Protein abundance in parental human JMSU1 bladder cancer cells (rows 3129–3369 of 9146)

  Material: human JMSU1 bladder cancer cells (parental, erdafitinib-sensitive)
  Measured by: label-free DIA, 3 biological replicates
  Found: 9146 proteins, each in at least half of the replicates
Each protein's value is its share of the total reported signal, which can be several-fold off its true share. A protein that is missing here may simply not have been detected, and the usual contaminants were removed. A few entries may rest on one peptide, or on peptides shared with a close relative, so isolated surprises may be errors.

CUL2 [Q13617]: 91 ppm; DCAF8 [Q5TAQ9]: 91 ppm; BICRA [Q9NZM4]: 91 ppm; GPX8 [Q8TED1]: 91 ppm; HTATIP2 [Q9BUP3]: 91 ppm; CYB5R1 [Q9UHQ9]: 91 ppm; KIF2A [O00139]: 91 ppm; SH3PXD2B [A1X283]: 91 ppm; EIF2S1 [P05198]: 91 ppm; TRAPPC2L [Q9UL33]: 91 ppm; HJURP [Q8NCD3]: 91 ppm; CSNK2A2 [P19784]: 91 ppm; PWP2 [Q15269]: 91 ppm; HNRNPA0 [Q13151]: 91 ppm; COX6B1 [P14854]: 91 ppm; UCK1 [Q9HA47]: 91 ppm; SASH1 [O94885]: 91 ppm; HOXD4 [P09016]: 90 ppm; SRSF11 [Q05519]: 90 ppm; LEPR [P48357]: 90 ppm; SAMM50 [Q9Y512]: 90 ppm; SAR1A [Q9NR31]: 90 ppm; RO60 [P10155]: 90 ppm; TUT4 [Q5TAX3]: 90 ppm; RIC8B [Q9NVN3]: 90 ppm; APBA3 [O96018]: 90 ppm; SCYL2 [Q6P3W7]: 90 ppm; PIEZO1 [Q92508]: 90 ppm.
MAP1B [P46821]: 90 ppm; SUGP2 [Q8IX01]: 90 ppm; ZNRF1 [Q8ND25]: 90 ppm; PGM3 [O95394]: 90 ppm; NAMPT [P43490]: 90 ppm; AMOTL2 [Q9Y2J4]: 90 ppm; CALCOCO1 [Q9P1Z2]: 90 ppm; MIA3 [Q5JRA6]: 90 ppm; DCP1A [Q9NPI6]: 90 ppm; GTF3C3 [Q9Y5Q9]: 90 ppm; BUD13 [Q9BRD0]: 90 ppm; ZDHHC18 [Q9NUE0]: 90 ppm; ASPSCR1 [Q9BZE9]: 90 ppm; PDE8A [O60658]: 90 ppm; STUB1 [Q9UNE7]: 90 ppm; MORF4L1 [Q9UBU8]: 90 ppm; DBNL [Q9UJU6]: 90 ppm; RHEB [Q15382]: 90 ppm; TM9SF2 [Q99805]: 90 ppm; PGGT1B [P53609]: 90 ppm; SFXN4 [Q6P4A7]: 90 ppm; FAM50A [Q14320]: 90 ppm; PLXNA3 [P51805]: 90 ppm; ASS1 [P00966]: 90 ppm; C1QBP [Q07021]: 90 ppm; RETSAT [Q6NUM9]: 89 ppm; TMEM123 [Q8N131]: 89 ppm; HMBOX1 [Q6NT76]: 89 ppm.
ASH1L [Q9NR48]: 89 ppm; SLC35A4 [L0R6Q1]: 89 ppm; STAT5B [P51692]: 89 ppm; AKIRIN2 [Q53H80]: 89 ppm; ADNP [Q9H2P0]: 89 ppm; SUCLA2 [Q9P2R7]: 89 ppm; ADSL [P30566]: 89 ppm; PGRMC1 [O00264]: 89 ppm; SKIC3 [Q6PGP7]: 89 ppm; USE1 [Q9NZ43]: 89 ppm; ENTR1 [Q96C92]: 89 ppm; GOLGA7 [Q7Z5G4]: 89 ppm; GPALPP1 [Q8IXQ4]: 89 ppm; MTHFD1L [Q6UB35]: 89 ppm; B3GLCT [Q6Y288]: 89 ppm; PPCS [Q9HAB8]: 89 ppm; VPS53 [Q5VIR6]: 89 ppm; PIGK [Q92643]: 89 ppm; CISD2 [Q8N5K1]: 89 ppm; ERCC6 [P0DP91]: 89 ppm; CDK4 [P11802]: 89 ppm; RBM39 [Q14498]: 89 ppm; CCDC174 [Q6PII3]: 89 ppm; SMG8 [Q8ND04]: 89 ppm; TDRD9 [Q8NDG6]: 89 ppm; DENND10 [Q8TCE6]: 89 ppm; NLE1 [Q9NVX2]: 89 ppm; MRPL13 [Q9BYD1]: 89 ppm.
LRRFIP1 [Q32MZ4]: 89 ppm; PPP1R2 [P41236]: 89 ppm; WWC1 [Q8IX03]: 89 ppm; VIPAS39 [Q9H9C1]: 89 ppm; PITPNB [P48739]: 89 ppm; TRABD [Q9H4I3]: 89 ppm; ZNF593 [O00488]: 89 ppm; ATXN7 [O15265]: 89 ppm; TSFM [P43897]: 89 ppm; ABCB10 [Q9NRK6]: 89 ppm; SPDL1 [Q96EA4]: 89 ppm; ADAM15 [Q13444]: 88 ppm; PIK3CB [P42338]: 88 ppm; GHDC [Q8N2G8]: 88 ppm; BMS1 [Q14692]: 88 ppm; STBD1 [O95210]: 88 ppm; CEP97 [Q8IW35]: 88 ppm; CARD19 [Q96LW7]: 88 ppm; LRP4 [O75096]: 88 ppm; PPIF [P30405]: 88 ppm; PPIL3 [Q9H2H8]: 88 ppm; RGPD5 [Q99666]: 88 ppm; TUBGCP4 [Q9UGJ1]: 88 ppm; CEP135 [Q66GS9]: 88 ppm; AP1M1 [Q9BXS5]: 88 ppm; PI4KA [P42356]: 88 ppm; CNNM4 [Q6P4Q7]: 88 ppm; ISCA1 [Q9BUE6]: 88 ppm.
PDCD10 [Q9BUL8]: 88 ppm; NOC2L [Q9Y3T9]: 88 ppm; ARPC5 [O15511]: 88 ppm; NAB2 [Q15742]: 88 ppm; KIF14 [Q15058]: 88 ppm; SNW1 [Q13573]: 88 ppm; MYL6B [P14649]: 88 ppm; MTREX [P42285]: 88 ppm; SPG21 [Q9NZD8]: 88 ppm; GAS6 [Q14393]: 88 ppm; DYNC2I2 [Q96EX3]: 88 ppm; RAB21 [Q9UL25]: 88 ppm; CACTIN [Q8WUQ7]: 88 ppm; RNF19B [Q6ZMZ0]: 88 ppm; WDR44 [Q5JSH3]: 88 ppm; SIRT1 [Q96EB6]: 88 ppm; VMA21 [Q3ZAQ7]: 88 ppm; STRN3 [Q13033]: 88 ppm; RBM4 [Q9BWF3]: 88 ppm; FASTKD5 [Q7L8L6]: 88 ppm; ARHGEF10 [O15013]: 88 ppm; NAE1 [Q13564]: 88 ppm; PGP [A6NDG6]: 88 ppm; CNOT10 [Q9H9A5]: 87 ppm; NOL6 [Q9H6R4]: 87 ppm; BARD1 [Q99728]: 87 ppm; RPF2 [Q9H7B2]: 87 ppm; RUFY3 [Q7L099]: 87 ppm.
XPO6 [Q96QU8]: 87 ppm; PLS1 [Q14651]: 87 ppm; STRN [O43815]: 87 ppm; VASP [P50552]: 87 ppm; CCDC6 [Q16204]: 87 ppm; GON4L [Q3T8J9]: 87 ppm; EIF3K [Q9UBQ5]: 87 ppm; TYK2 [P29597]: 87 ppm; SLC39A11 [Q8N1S5]: 87 ppm; TRPC4AP [Q8TEL6]: 87 ppm; AS3MT [Q9HBK9]: 87 ppm; SYDE1 [Q6ZW31]: 87 ppm; MTMR3 [Q13615]: 87 ppm; TMED7 [Q9Y3B3]: 87 ppm; BDP1 [A6H8Y1]: 87 ppm; YBX1 [P67809]: 87 ppm; MRPL43 [Q8N983]: 87 ppm; EVI5 [O60447]: 87 ppm; LGMN [Q99538]: 87 ppm; TMEM230 [Q96A57]: 87 ppm; MRPL3 [P09001]: 87 ppm; SLC4A2 [P04920]: 87 ppm; FMNL3 [Q8IVF7]: 87 ppm; COL9A2 [Q14055]: 87 ppm; LRRC8B [Q6P9F7]: 87 ppm; ETF1 [P62495]: 87 ppm; EMSY [Q7Z589]: 87 ppm; HSD17B10 [Q99714]: 87 ppm.
CPT2 [P23786]: 87 ppm; SLC25A4 [P12235]: 87 ppm; SNX16 [P57768]: 87 ppm; MRPL46 [Q9H2W6]: 87 ppm; RECQL5 [O94762]: 87 ppm; ACAT2 [Q9BWD1]: 87 ppm; LAMA5 [O15230]: 87 ppm; PRKAR1A [P10644]: 87 ppm; SF3A1 [Q15459]: 87 ppm; MRPL18 [Q9H0U6]: 87 ppm; STK10 [O94804]: 87 ppm; RBL2 [Q08999]: 87 ppm; POLR3A [O14802]: 87 ppm; LRRC8E [Q6NSJ5]: 87 ppm; EXOSC7 [Q15024]: 87 ppm; RSBN1L [Q6PCB5]: 86 ppm; IFT122 [Q9HBG6]: 86 ppm; TSC2 [P49815]: 86 ppm; VPS72 [Q15906]: 86 ppm; HPF1 [Q9NWY4]: 86 ppm; ARID4A [P29374]: 86 ppm; ANKHD1 [Q8IWZ3]: 86 ppm; ITSN2 [Q9NZM3]: 86 ppm; WDR18 [Q9BV38]: 86 ppm; WDCP [Q9H6R7]: 86 ppm; CXXC1 [Q9P0U4]: 86 ppm; LTBP4 [Q8N2S1]: 86 ppm; UBE2R2 [Q712K3]: 86 ppm.
ZNF579 [Q8NAF0]: 86 ppm; DNAJC25 [Q9H1X3]: 86 ppm; TMEM14C [Q9P0S9]: 86 ppm; WASHC5 [Q12768]: 86 ppm; NLRX1 [Q86UT6]: 86 ppm; SSH2 [Q76I76]: 86 ppm; SDHB [P21912]: 86 ppm; BMPR2 [Q13873]: 86 ppm; SLC12A4 [Q9UP95]: 86 ppm; IFI35 [P80217]: 86 ppm; BCAT1 [P54687]: 86 ppm; FAM162A [Q96A26]: 86 ppm; ADD1 [P35611]: 86 ppm; GRN [P28799]: 86 ppm; SRSF5 [Q13243]: 86 ppm; LZTFL1 [Q9NQ48]: 86 ppm; ZNF827 [Q17R98]: 86 ppm; SMARCAL1 [Q9NZC9]: 86 ppm; DDX52 [Q9Y2R4]: 86 ppm; MITF [O75030]: 86 ppm; FAF1 [Q9UNN5]: 86 ppm; RRP9 [O43818]: 86 ppm; ASMTL [O95671]: 86 ppm; KIF21A [Q7Z4S6]: 85 ppm; PPP1R37 [O75864]: 85 ppm; PIK3R4 [Q99570]: 85 ppm; LYPLA2 [O95372]: 85 ppm; RNF167 [Q9H6Y7]: 85 ppm.
LTA4H [P09960]: 85 ppm; UPF3B [Q9BZI7]: 85 ppm; SRPK1 [Q96SB4]: 85 ppm; KRAS [P01116]: 85 ppm; DHX38 [Q92620]: 85 ppm; PRPF38A [Q8NAV1]: 85 ppm; UBN2 [Q6ZU65]: 85 ppm; MMS22L [Q6ZRQ5]: 85 ppm; FANCL [Q9NW38]: 85 ppm; SMURF2 [Q9HAU4]: 85 ppm; STK25 [O00506]: 85 ppm; E2F7 [Q96AV8]: 85 ppm; EEF1E1 [O43324]: 85 ppm; PRKAG1 [P54619]: 85 ppm; PELP1 [Q8IZL8]: 85 ppm; PLBD2 [Q8NHP8]: 85 ppm; GOLT1B [Q9Y3E0]: 85 ppm.